## Cul2, Cullin-2, Cricetulus griseus

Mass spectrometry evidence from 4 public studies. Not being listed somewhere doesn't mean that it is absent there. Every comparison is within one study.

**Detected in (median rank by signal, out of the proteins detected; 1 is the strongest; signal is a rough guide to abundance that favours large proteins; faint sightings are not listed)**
* CHO-K1 cells	#1100 of 4400 (3 studies, 1100 to 3000)
* CHO cells	#770 of 1100 (1 study)
* CHO-K1GS cells	#2300 of 4700 (1 study)